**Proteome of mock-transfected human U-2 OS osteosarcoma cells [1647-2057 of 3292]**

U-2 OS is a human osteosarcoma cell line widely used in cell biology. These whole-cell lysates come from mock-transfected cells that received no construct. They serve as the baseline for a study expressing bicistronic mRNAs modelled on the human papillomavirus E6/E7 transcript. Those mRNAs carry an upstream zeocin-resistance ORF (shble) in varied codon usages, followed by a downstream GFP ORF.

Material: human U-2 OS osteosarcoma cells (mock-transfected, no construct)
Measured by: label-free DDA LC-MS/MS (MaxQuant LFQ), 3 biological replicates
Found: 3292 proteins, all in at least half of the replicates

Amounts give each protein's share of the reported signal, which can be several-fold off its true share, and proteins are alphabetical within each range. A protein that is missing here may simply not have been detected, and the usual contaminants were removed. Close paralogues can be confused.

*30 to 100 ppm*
Alanyl-tRNA editing protein Aarsd1 (AARSD1) [Q9BTE6]
ATP-binding cassette sub-family D member 3 (ABCD3) [P28288]
Golgi resident protein GCP60 (ACBD3) [Q9H3P7]
Actin-related protein 10 (ACTR10) [Q9NZ32]
Alpha-adducin (ADD1) [P35611]
Gamma-adducin (ADD3) [Q9UEY8]
Adhesion G protein-coupled receptor E5 (ADGRE5) [P48960]
Acireductone dioxygenase (ADI1) [Q9BV57]
ADP-ribosylhydrolase ARH3 (ADPRS) [Q9NX46]
Afadin (AFDN) [P55196]
Arf-GAP domain and FG repeat-containing protein 1 (AGFG1) [P52594]
Apoptosis-inducing factor 1, mitochondrial (AIFM1) [O95831]
Aldehyde dehydrogenase X, mitochondrial (ALDH1B1) [P30837]
Delta-1-pyrroline-5-carboxylate dehydrogenase, mitochondrial (ALDH4A1) [P30038]
Methylmalonate-semialdehyde/malonate-semialdehyde dehydrogenase [acylating], mitochondrial (ALDH6A1) [Q02252]
AP-2 complex subunit alpha-2 (AP2A2) [O94973]
AP-3 complex subunit delta-1 (AP3D1) [O14617]
ADP-ribosylation factor GTPase-activating protein 1 (ARFGAP1) [Q8N6T3]
ADP-ribosylation factor GTPase-activating protein 2 (ARFGAP2) [Q8N6H7]
Arginine and glutamate-rich protein 1 (ARGLU1) [Q9NWB6]
ADP-ribosylation factor-like protein 1 (ARL1) [P40616]
ADP-ribosylation factor-like protein 6-interacting protein 1 (ARL6IP1) [Q15041]
PRA1 family protein 3 (ARL6IP5) [O75915]
Atlastin-2 (ATL2) [Q8NHH9]
ATP synthase F(1) complex subunit epsilon, mitochondrial (ATP5F1E/ATP5F1EP2) [P56381]
ATP synthase F(0) complex subunit e, mitochondrial (ATP5ME) [P56385]
ATP synthase peripheral stalk subunit d, mitochondrial (ATP5PD) [O75947]
V-type proton ATPase subunit C 1 (ATP6V1C1) [P21283]
V-type proton ATPase subunit H (ATP6V1H) [Q9UI12]
Ataxin-10 (ATXN10) [Q9UBB4]
Ataxin-2-like protein (ATXN2L) [Q8WWM7]
Tyrosine-protein kinase receptor UFO (AXL) [P30530]
BAG family molecular chaperone regulator 3 (BAG3) [O95817]
3'(2'),5'-bisphosphate nucleotidase 1 (BPNT1) [O95861]
Integrator complex assembly factor BRAT1 (BRAT1) [Q6PJG6]
BRO1 domain-containing protein BROX (BROX) [Q5VW32]
Transcription factor BTF3 homolog 4 (BTF3L4) [Q96K17]
Carbonic anhydrase 13 (CA13) [Q8N1Q1]
Cell adhesion molecule 1 (CADM1) [Q9BY67]
Calcium/calmodulin-dependent protein kinase type II subunit delta (CAMK2D) [Q13557]
Calcium/calmodulin-dependent protein kinase type II subunit gamma (CAMK2G) [Q13555]
Adenylyl cyclase-associated protein 2 (CAP2) [P40123]
Macrophage-capping protein (CAPG) [P40121]
Core-binding factor subunit beta (CBFB) [Q13951]
Cell division cycle and apoptosis regulator protein 1 (CCAR1) [Q8IX12]
Coiled-coil domain-containing protein 6 (CCDC6) [Q16204]
CD2-associated protein (CD2AP) [Q9Y5K6]
Cell division cycle protein 20 homolog (CDC20) [Q12834]
Centrin-2 (CETN2) [P41208]
Charged multivesicular body protein 1a (CHMP1A) [Q9HD42]
Charged multivesicular body protein 5 (CHMP5) [Q9NZZ3]
Citron Rho-interacting kinase (CIT) [O14578]
CLIP-associating protein 1 (CLASP1) [Q7Z460]
Lipid scramblase CLPTM1L (CLPTM1L) [Q96KA5]
Clusterin (CLU) [P10909]
Clustered mitochondria protein homolog (CLUH) [O75153]
N-acylneuraminate cytidylyltransferase (CMAS) [Q8NFW8]
Cap-specific mRNA (nucleoside-2'-O-)-methyltransferase 1 (CMTR1) [Q8N1G2]
Collagen alpha-1(VI) chain (COL6A1) [P12109]
COMM domain-containing protein 8 (COMMD8) [Q9NX08]
Coatomer subunit zeta-1 (COPZ1) [P61923]
Coronin-7 (CORO7) [P57737]
Cytochrome c oxidase assembly protein COX20, mitochondrial (COX20) [Q5RI15]
Cleavage and polyadenylation specificity factor subunit 2 (CPSF2) [Q9P2I0]
Cleavage and polyadenylation specificity factor subunit 6 (CPSF6) [Q16630]
Cleavage and polyadenylation specificity factor subunit 7 (CPSF7) [Q8N684]
Protein disulfide isomerase CRELD2 (CRELD2) [Q6UXH1]
Adapter molecule crk (CRK) [P46108]
Dihydropyrimidinase-related protein 1 (CRMP1) [Q14194]
Cartilage-associated protein (CRTAP) [O75718]
Cleavage stimulation factor subunit 2 (CSTF2) [P33240]
Catenin delta-1 (CTNND1) [O60716]
Procathepsin L (CTSL) [P07711]
Cullin-5 (CUL5) [Q93034]
NADH-cytochrome b5 reductase 1 (CYB5R1) [Q9UHQ9]
Lanosterol 14-alpha demethylase (CYP51A1) [Q16850]
Dolichyl-diphosphooligosaccharide--protein glycosyltransferase subunit DAD1 (DAD1) [P61803]
Diacylglycerol lipase-beta (DAGLB) [Q8NCG7]
Small ribosomal subunit protein mS29 (DAP3) [P51398]
DDB1- and CUL4-associated factor 1 (DCAF1) [Q9Y4B6]
m7GpppX diphosphatase (DCPS) [Q96C86]
Dynactin subunit 4 (DCTN4) [Q9UJW0]
DCN1-like protein 1 (DCUN1D1) [Q96GG9]
L-xylulose reductase (DCXR) [Q7Z4W1]
Probable ATP-dependent RNA helicase DDX23 (DDX23) [Q9BUQ8]
Dihydrofolate reductase (DHFR) [P00374]
Pre-mRNA-splicing factor ATP-dependent RNA helicase DHX16 (DHX16) [O60231]
Diablo IAP-binding mitochondrial protein (DIABLO) [Q9NR28]
DIS3-like exonuclease 2 (DIS3L2) [Q8IYB7]
Disks large homolog 1 (DLG1) [Q12959]
DnaJ homolog subfamily B member 4 (DNAJB4) [Q9UDY4]
DnaJ homolog subfamily C member 3 (DNAJC3) [Q13217]
Thymidylate kinase (DTYMK) [P23919]
Probable rRNA-processing protein EBP2 (EBNA1BP2) [Q99848]
Endothelin-converting enzyme 1 (ECE1) [P42892]
Proteasome adapter and scaffold protein ECM29 (ECPAS) [Q5VYK3]
Enhancer of mRNA-decapping protein 4 (EDC4) [Q6P2E9]
Early endosome antigen 1 (EEA1) [Q15075]
Eukaryotic translation elongation factor 1 epsilon-1 (EEF1E1) [O43324]
EH domain-containing protein 4 (EHD4) [Q9H223]
Translation initiation factor eIF2B subunit gamma (EIF2B3) [Q9NR50]
Translation initiation factor eIF2B subunit delta (EIF2B4) [Q9UI10]
Eukaryotic translation initiation factor 2D (EIF2D) [P41214]
Zinc phosphodiesterase ELAC protein 2 (ELAC2) [Q9BQ52]
Very long chain fatty acid elongase 1 (ELOVL1) [Q9BW60]
ER membrane protein complex subunit 2 (EMC2) [Q15006]
Beta-enolase (ENO3) [P13929]
Endoplasmic reticulum-Golgi intermediate compartment protein 1 (ERGIC1) [Q969X5]
ERI1 exoribonuclease 3 (ERI3) [O43414]
Erlin-2 (ERLIN2) [O94905]
Exocyst complex component 4 (EXOC4) [Q96A65]
Exosome complex component CSL4 (EXOSC1) [Q9Y3B2]
Exosome complex component RRP4 (EXOSC2) [Q13868]
Exosome complex component RRP41 (EXOSC4) [Q9NPD3]
Exosome complex component RRP46 (EXOSC5) [Q9NQT4]
Exosome complex component RRP45 (EXOSC9) [Q06265]
FAS-associated factor 1 (FAF1) [Q9UNN5]
Oxaloacetate tautomerase FAHD2A, mitochondrial (FAHD2A) [Q96GK7]
Protein NOXP20 (FAM114A1) [Q8IWE2]
Protein FAM50A (FAM50A) [Q14320]
Phenylalanine--tRNA ligase alpha subunit (FARSA) [Q9Y285]
F-box only protein 22 (FBXO22) [Q8NEZ5]
F-box only protein 7 (FBXO7) [Q9Y3I1]
Four and a half LIM domains protein 3 (FHL3) [Q13643]
Mitochondrial fission 1 protein (FIS1) [Q9Y3D6]
Ketosamine-3-kinase (FN3KRP) [Q9HA64]
Fibronectin type III domain-containing protein 3B (FNDC3B) [Q53EP0]
Protein FRG1 (FRG1) [Q14331]
Ferritin heavy chain (FTH1) [P02794]
Alpha-ketoglutarate-dependent dioxygenase FTO (FTO) [Q9C0B1]
Lysosomal alpha-glucosidase (GAA) [P10253]
Glutamine amidotransferase-like class 1 domain-containing protein 3, mitochondrial (GATD3) [P0DPI2]
Glutamate--cysteine ligase catalytic subunit (GCLC) [P48506]
Golgi to ER traffic protein 4 homolog (GET4) [Q7L5D6]
Elongation factor G, mitochondrial (GFM1) [Q96RP9]
Growth hormone-inducible transmembrane protein (GHITM) [Q9H3K2]
Beta-galactosidase (GLB1) [P16278]
Guanine nucleotide-binding protein G(s) subunit alpha isoforms XLas (GNAS) [Q5JWF2]
Glucosamine-6-phosphate deaminase 2 (GNPDA2) [Q8TDQ7]
Golgin subfamily B member 1 (GOLGB1) [Q14789]
Golgi integral membrane protein 4 (GOLIM4) [O00461]
Phospholipid hydroperoxide glutathione peroxidase GPX4 (GPX4) [P36969]
Progranulin (GRN) [P28799]
Glycogenin-1 (GYG1) [P46976]
Glycogen [starch] synthase, muscle (GYS1) [P13807]
Hyaluronan and proteoglycan link protein 1 (HAPLN1) [P10915]
Hepatoma-derived growth factor-related protein 2 (HDGFL2) [Q7Z4V5]
Haloacid dehalogenase-like hydrolase domain-containing protein 2 (HDHD2) [Q9H0R4]
Heme-binding protein 2 (HEBP2) [Q9Y5Z4]
Probable E3 ubiquitin-protein ligase HERC4 (HERC4) [Q5GLZ8]
Hexokinase-2 (HK2) [P52789]
Heme oxygenase 1 (HMOX1) [P09601]
Heat shock 70 kDa protein 14 (HSPA14) [Q0VDF9]
Protein HTATIP2 (HTATIP2) [Q9BUP3]
Serine protease HTRA2, mitochondrial (HTRA2) [O43464]
Iron-sulfur cluster assembly factor IBA57, mitochondrial (IBA57) [Q5T440]
Isocitrate dehydrogenase [NADP], mitochondrial (IDH2) [P48735]
Isocitrate dehydrogenase [NAD] subunit beta, mitochondrial (IDH3B) [O43837]
Intraflagellar transport protein 81 homolog (IFT81) [Q8WYA0]
Insulin-like growth factor 2 mRNA-binding protein 2 (IGF2BP2) [Q9Y6M1]
Integrin alpha-6 (ITGA6) [P23229]
Isovaleryl-CoA dehydrogenase, mitochondrial (IVD) [P26440]
Lysine-specific demethylase 3B (KDM3B) [Q7LBC6]
Kelch-like ECH-associated protein 1 (KEAP1) [Q14145]
Far upstream element-binding protein 2 (KHSRP) [Q92945]
Chromosome-associated kinesin KIF4A (KIF4A) [O95239]
Serine beta-lactamase-like protein LACTB, mitochondrial (LACTB) [P83111]
Mitochondrial proton/calcium exchanger protein (LETM1) [O95202]
Galectin-3-binding protein (LGALS3BP) [Q08380]
LIM domain and actin-binding protein 1 (LIMA1) [Q9UHB6]
Protein lin-7 homolog C (LIN7C) [Q9NUP9]
Lipoma-preferred partner (LPP) [Q93052]
Leucine-rich repeat flightless-interacting protein 1 (LRRFIP1) [Q32MZ4]
Leucine-rich repeat flightless-interacting protein 2 (LRRFIP2) [Q9Y608]
U6 snRNA-associated Sm-like protein LSm1 (LSM1) [O15116]
U6 snRNA-associated Sm-like protein LSm7 (LSM7) [Q9UK45]
Lanosterol synthase (LSS) [P48449]
Protein LZIC (LZIC) [Q8WZA0]
Mitotic spindle assembly checkpoint protein MAD2A (MAD2L1) [Q13257]
Melanoma-associated antigen 1 (MAGEA1) [P43355]
Alpha-mannosidase 2 (MAN2A1) [Q16706]
Microtubule-associated protein 1A (MAP1A) [P78559]
Dual specificity mitogen-activated protein kinase kinase 2 (MAP2K2) [P36507]
Mitogen-activated protein kinase kinase kinase 20 (MAP3K20) [Q9NYL2]
Microtubule-associated protein 4 (MAP4) [P27816]
Cell surface glycoprotein MUC18 (MCAM) [P43121]
Methionine aminopeptidase 2 (METAP2) [P50579]
Protein MIX23 (MIX23) [Q4VC31]
Matrix metalloproteinase-14 (MMP14) [P50281]
Methylmalonyl-CoA mutase, mitochondrial (MMUT) [P22033]
Mortality factor 4-like protein 1 (MORF4L1) [Q9UBU8]
Double-strand break repair protein MRE11 (MRE11) [P49959]
Large ribosomal subunit protein uL15m (MRPL15) [Q9P015]
Large ribosomal subunit protein uL2m (MRPL2) [Q5T653]
Large ribosomal subunit protein uL23m (MRPL23) [Q16540]
Large ribosomal subunit protein uL24m (MRPL24) [Q96A35]
Large ribosomal subunit protein bL28m (MRPL28) [Q13084]
Large ribosomal subunit protein uL3m (MRPL3) [P09001]
Large ribosomal subunit protein mL40 (MRPL40) [Q9NQ50]
Large ribosomal subunit protein mL41 (MRPL41) [Q8IXM3]
Large ribosomal subunit protein mL43 (MRPL43) [Q8N983]
Large ribosomal subunit protein mL44 (MRPL44) [Q9H9J2]
Large ribosomal subunit protein uL29m (MRPL47) [Q9HD33]
Small ribosomal subunit protein uS17m (MRPS17) [Q9Y2R5]
Small ribosomal subunit protein mS40 (MRPS18B) [Q9Y676]
Small ribosomal subunit protein mS25 (MRPS25) [P82663]
Small ribosomal subunit protein mS27 (MRPS27) [Q92552]
Mitochondrial carrier homolog 1 (MTCH1) [Q9NZJ7]
Metaxin-2 (MTX2) [O75431]
Myeloid-associated differentiation marker (MYADM) [Q96S97]
N-alpha-acetyltransferase 10 (NAA10/NAA11) [P41227]
NEDD8-activating enzyme E1 regulatory subunit (NAE1) [Q13564]
Alpha-N-acetylgalactosaminidase (NAGA) [P17050]
RNA cytidine acetyltransferase (NAT10) [Q9H0A0]
Neural cell adhesion molecule 1 (NCAM1) [P13591]
Nuclear cap-binding protein subunit 1 (NCBP1) [Q09161]
Neutral cholesterol ester hydrolase 1 (NCEH1) [Q6PIU2]
BOS complex subunit NCLN (NCLN) [Q969V3]
Nuclear receptor coactivator 5 (NCOA5) [Q9HCD5]
Protein NDRG1 (NDRG1) [Q92597]
NADH dehydrogenase [ubiquinone] 1 alpha subcomplex subunit 10, mitochondrial (NDUFA10) [O95299]
NADH dehydrogenase [ubiquinone] 1 alpha subcomplex subunit 12 (NDUFA12) [Q9UI09]
NADH dehydrogenase [ubiquinone] 1 alpha subcomplex subunit 5 (NDUFA5) [Q16718]
NADH dehydrogenase [ubiquinone] iron-sulfur protein 6, mitochondrial (NDUFS6) [O75380]
Nectin-2 (NECTIN2) [Q92692]
Nuclear factor NF-kappa-B p105 subunit (NFKB1) [P19838]
NFU1 iron-sulfur cluster scaffold homolog, mitochondrial (NFU1) [Q9UMS0]
H/ACA ribonucleoprotein complex subunit 2 (NHP2) [Q9NX24]
Protein NipSnap homolog 2 (NIPSNAP2) [O75323]
Omega-amidase NIT2 (NIT2) [Q9NQR4]
Nucleoside diphosphate kinase 3 (NME3) [Q13232]
Nucleolar protein 10 (NOL10) [Q9BSC4]
Nucleolar protein 11 (NOL11) [Q9H8H0]
Polynucleotide 5'-hydroxyl-kinase NOL9 (NOL9) [Q5SY16]
Nucleolar and coiled-body phosphoprotein 1 (NOLC1) [Q14978]
Nucleolar protein 56 (NOP56) [O00567]
NSFL1 cofactor p47 (NSFL1C) [Q9UNZ2]
N-terminal Xaa-Pro-Lys N-methyltransferase 1 (NTMT1) [Q9BV86]
Nucleobindin-2 (NUCB2) [P80303]
NudC domain-containing protein 3 (NUDCD3) [Q8IVD9]
Bis(5'-nucleosyl)-tetraphosphatase [asymmetrical] (NUDT2) [P50583]
ADP-ribose pyrophosphatase, mitochondrial (NUDT9) [Q9BW91]
Nuclear pore complex protein Nup133 (NUP133) [Q8WUM0]
Nuclear pore complex protein Nup160 (NUP160) [Q12769]
Nuclear pore complex protein Nup214 (NUP214) [P35658]
Nuclear pore complex protein Nup85 (NUP85) [Q9BW27]
Nuclear pore complex protein Nup93 (NUP93) [Q8N1F7]
Nuclear RNA export factor 1 (NXF1) [Q9UBU9]
OCIA domain-containing protein 1 (OCIAD1) [Q9NX40]
UDP-N-acetylglucosamine--peptide N-acetylglucosaminyltransferase 110 kDa subunit (OGT) [O15294]
Oxysterol-binding protein-related protein 9 (OSBPL9) [Q96SU4]
Serine/threonine-protein kinase OSR1 (OXSR1) [O95747]
Protein kinase C and casein kinase substrate in neurons protein 3 (PACSIN3) [Q9UKS6]
PCI domain-containing protein 2 (PCID2) [Q5JVF3]
Phosphoenolpyruvate carboxykinase [GTP], mitochondrial (PCK2) [Q16822]
Protein RRP5 homolog (PDCD11) [Q14690]
Programmed cell death protein 6 (PDCD6) [O75340]
Phosducin-like protein 3 (PDCL3) [Q9H2J4]
PDZ and LIM domain protein 4 (PDLIM4) [P50479]
PDZ and LIM domain protein 5 (PDLIM5) [Q96HC4]
Pyruvate dehydrogenase phosphatase regulatory subunit, mitochondrial (PDPR) [Q8NCN5]
Sister chromatid cohesion protein PDS5 homolog B (PDS5B) [Q9NTI5]
6-phosphofructo-2-kinase/fructose-2,6-bisphosphatase 2 (PFKFB2) [O60825]
Phosphoacetylglucosamine mutase (PGM3) [O95394]
Prohibitin 1 (PHB1) [P35232]
Presequence protease, mitochondrial (PITRM1) [Q5JRX3]
1-phosphatidylinositol 4,5-bisphosphate phosphodiesterase beta-3 (PLCB3) [Q01970]
Plexin-B2 (PLXNB2) [O15031]
Phosphomannomutase 2 (PMM2) [O15305]
Pogo transposable element with ZNF domain (POGZ) [Q7Z3K3]
DNA-directed RNA polymerases I and III subunit RPAC2 (POLR1D) [P0DPB6]
DNA-directed RNA polymerase I subunit RPA49 (POLR1E) [Q9GZS1]
Peptidyl-prolyl cis-trans isomerase-like 4 (PPIL4) [Q8WUA2]
Protein phosphatase methylesterase 1 (PPME1) [Q9Y570]
Protein phosphatase 1 regulatory subunit 12A (PPP1R12A) [O14974]
Neurabin-2 (PPP1R9B) [Q96SB3]
Serine/threonine-protein phosphatase 2A catalytic subunit beta isoform (PPP2CB) [P62714]
Serine/threonine-protein phosphatase 2A 56 kDa regulatory subunit epsilon isoform (PPP2R5E) [Q16537]
Palmitoyl-protein thioesterase 1 (PPT1) [P50897]
cAMP-dependent protein kinase catalytic subunit alpha (PRKACA) [P17612]
cAMP-dependent protein kinase type I-alpha regulatory subunit (PRKAR1A) [P10644]
Pre-mRNA-splicing factor 38B (PRPF38B) [Q5VTL8]
U4/U6 small nuclear ribonucleoprotein Prp4 (PRPF4) [O43172]
26S proteasome non-ATPase regulatory subunit 4 (PSMD4) [P55036]
26S proteasome non-ATPase regulatory subunit 5 (PSMD5) [Q16401]
Proteasome activator complex subunit 3 (PSME3) [P61289]
Proteasome assembly chaperone 1 (PSMG1) [O95456]
Proteasome assembly chaperone 2 (PSMG2) [Q969U7]
Prostaglandin reductase 1 (PTGR1) [Q14914]
Focal adhesion kinase 1 (PTK2) [Q05397]
Tyrosine-protein phosphatase non-receptor type 2 (PTPN2) [P17706]
Pumilio homolog 3 (PUM3) [Q15397]
Transcriptional activator protein Pur-alpha (PURA) [Q00577]
Periodic tryptophan protein 1 homolog (PWP1) [Q13610]
Paxillin (PXN) [P49023]
Sulfhydryl oxidase 2 (QSOX2) [Q6ZRP7]
Ras-related protein Rab-31 (RAB31) [Q13636]
Ras-related protein Rab-8A (RAB8A) [P61006]
Ras-related protein Rab-8B (RAB8B) [Q92930]
Ras-related protein Ral-B (RALB) [P11234]
Ran GTPase-activating protein 1 (RANGAP1) [P46060]
Retinoblastoma-binding protein 5 (RBBP5) [Q15291]
RNA binding protein fox-1 homolog 1 (RBFOX1/RBFOX2/RBFOX3) [Q9NWB1]
RNA-binding protein 12 (RBM12) [Q9NTZ6]
RNA-binding protein 12B (RBM12B) [Q8IXT5]
RNA-binding protein 26 (RBM26) [Q5T8P6]
REST corepressor 1 (RCOR1) [Q9UKL0]
Protein RER1 (RER1) [O15258]
Replication factor C subunit 4 (RFC4) [P35249]
GTP-binding protein Rheb (RHEB) [Q15382]
Telomere-associated protein RIF1 (RIF1) [Q5UIP0]
Regulator of microtubule dynamics protein 1 (RMDN1) [Q96DB5]
E3 ubiquitin-protein ligase BRE1A (RNF20) [Q5VTR2]
Reactive oxygen species modulator 1 (ROMO1) [P60602]
Large ribosomal subunit protein eL42 (RPL36A/RPL36AL) [P83881]
Ribosomal protein uL30-like (RPL7L1) [Q6DKI1]
Ribonuclease P protein subunit p30 (RPP30) [P78346]
Ribonucleoside-diphosphate reductase subunit M2 B (RRM2B) [Q7LG56]
RNA 3'-terminal phosphate cyclase (RTCA) [O00442]
Replication termination factor 2 (RTF2) [Q9BY42]
Sorting and assembly machinery component 50 homolog (SAMM50) [Q9Y512]
Histone deacetylase complex subunit SAP18 (SAP18) [O00422]
Spliceosome associated factor 3, U4/U6 recycling protein (SART3) [Q15020]
Secretory carrier-associated membrane protein 3 (SCAMP3) [O14828]
Protein scribble homolog (SCRIB) [Q14160]
Stromal cell-derived factor 2 (SDF2) [Q99470]
SEC14-like protein 2 (SEC14L2) [O76054]
Protein transport protein Sec16A (SEC16A) [O15027]
Protein transport protein Sec24D (SEC24D) [O94855]
Translocation protein SEC62 (SEC62) [Q99442]
Protein sel-1 homolog 1 (SEL1L) [Q9UBV2]
Septin-6 (SEPTIN6) [Q14141]
Septin-8 (SEPTIN8) [Q92599]
Leukocyte elastase inhibitor (SERPINB1) [P30740]
Splicing factor 1 (SF1) [Q15637]
Sideroflexin-3 (SFXN3) [Q9BWM7]
Electrogenic aspartate/glutamate antiporter SLC25A13, mitochondrial (SLC25A13) [Q9UJS0]
Stromal membrane-associated protein 1 (SMAP1) [Q8IYB5]
SWI/SNF-related matrix-associated actin-dependent regulator of chromatin subfamily B member 1 (SMARCB1) [Q12824]
SWI/SNF-related matrix-associated actin-dependent regulator of chromatin subfamily E member 1 (SMARCE1) [Q969G3]
Sorting nexin-2 (SNX2) [O60749]
Sorting nexin-3 (SNX3) [O60493]
Sorting nexin-8 (SNX8) [Q9Y5X2]
Sterol O-acyltransferase 1 (SOAT1) [P35610]
SPATS2-like protein (SPATS2L) [Q9NUQ6]
Kinetochore protein Spc25 (SPC25) [Q9HBM1]
Cytospin-A (SPECC1L) [Q69YQ0]
SPRY domain-containing protein 4 (SPRYD4) [Q8WW59]
Squalene monooxygenase (SQLE) [Q14534]
Signal recognition particle receptor subunit alpha (SRPRA) [P08240]
Serine/arginine-rich splicing factor 9 (SRSF9) [Q13242]
Signal transducing adapter molecule 1 (STAM) [Q92783]
STAM-binding protein (STAMBP) [O95630]
Double-stranded RNA-binding protein Staufen homolog 1 (STAU1) [O95793]
Metalloreductase STEAP3 (STEAP3) [Q658P3]
Stomatin-like protein 2, mitochondrial (STOML2) [Q9UJZ1]
Dolichyl-diphosphooligosaccharide--protein glycosyltransferase subunit STT3B (STT3B) [Q8TCJ2]
SUN domain-containing protein 1 (SUN1) [O94901]
Transcription elongation factor SPT4 (SUPT4H1) [P63272]
Transcription elongation factor SPT6 (SUPT6H) [Q7KZ85]
Symplekin (SYMPK) [Q92797]
Synaptophysin-like protein 1 (SYPL1) [Q16563]
Transforming acidic coiled-coil-containing protein 3 (TACC3) [Q9Y6A5]
F-box-like/WD repeat-containing protein TBL1XR1 (TBL1XR1) [Q9BZK7]
Transducin beta-like protein 3 (TBL3) [Q12788]
Testis-expressed protein 10 (TEX10) [Q9NXF1]
THO complex subunit 3 (THOC3) [Q96J01]
Thymocyte nuclear protein 1 (THYN1) [Q9P016]
Mitochondrial import inner membrane translocase subunit Tim17-A (TIMM17A) [Q99595]
Metalloproteinase inhibitor 1 (TIMP1) [P01033]
Transmembrane 9 superfamily member 2 (TM9SF2) [Q99805]
Transmembrane emp24 domain-containing protein 4 (TMED4) [Q7Z7H5]
Transmembrane emp24 domain-containing protein 5 (TMED5) [Q9Y3A6]
Protein kish-A (TMEM167A) [Q8TBQ9]
Transmembrane protein 214 (TMEM214) [Q6NUQ4]
Tensin-3 (TNS3) [Q68CZ2]
Torsin-1A-interacting protein 1 (TOR1AIP1) [Q5JTV8]
EKC/KEOPS complex subunit TP53RK (TP53RK) [Q96S44]
Transformer-2 protein homolog alpha (TRA2A) [Q13595]
Cdc42-interacting protein 4 (TRIP10) [Q15642]
E3 ubiquitin-protein ligase TRIP12 (TRIP12) [Q14669]
Pachytene checkpoint protein 2 homolog (TRIP13) [Q15645]
Thyroid receptor-interacting protein 6 (TRIP6) [Q15654]
Tumor susceptibility gene 101 protein (TSG101) [Q99816]
Thiosulfate sulfurtransferase (TST) [Q16762]
Tubulin--tyrosine ligase (TTL) [Q8NG68]
Thioredoxin-like protein 4A (TXNL4A) [P83876]
Ubiquitin conjugation factor E4 B (UBE4B) [O95155]
Ubiquitin-like domain-containing CTD phosphatase 1 (UBLCP1) [Q8WVY7]
E3 ubiquitin-protein ligase UBR4 (UBR4) [Q5T4S7]
Ubiquitin carboxyl-terminal hydrolase isozyme L3 (UCHL3) [P15374]
E3 ubiquitin-protein ligase UHRF1 (UHRF1) [Q96T88]
Uridine phosphorylase 1 (UPP1) [Q16831]
Cytochrome b-c1 complex subunit 2, mitochondrial (UQCRC2) [P22695]
Cytochrome b-c1 complex subunit 6, mitochondrial (UQCRH/UQCRHL) [P07919]
General vesicular transport factor p115 (USO1) [O60763]
Ubiquitin carboxyl-terminal hydrolase 10 (USP10) [Q14694]
Ubiquitin carboxyl-terminal hydrolase 11 (USP11) [P51784]
Ubiquitin carboxyl-terminal hydrolase 15 (USP15) [Q9Y4E8]
Ubiquitin carboxyl-terminal hydrolase 16 (USP16) [Q9Y5T5]
Ubiquitin carboxyl-terminal hydrolase 32 (USP32) [Q8NFA0]
Ubiquitin carboxyl-terminal hydrolase 47 (USP47) [Q96K76]
Ubiquitin carboxyl-terminal hydrolase 9X (USP9X) [Q93008]
Small subunit processome component 20 homolog (UTP20) [O75691]
Protein VAC14 homolog (VAC14) [Q08AM6]
Vesicle-associated membrane protein 7 (VAMP7) [P51809]
WASH complex subunit 4 (WASHC4) [Q2M389]
WD repeat-containing protein 18 (WDR18) [Q9BV38]
WD repeat-containing protein 43 (WDR43) [Q15061]
YTH domain-containing family protein 1 (YTHDF1) [Q9BYJ9]
DBIRD complex subunit ZNF326 (ZNF326) [Q5BKZ1]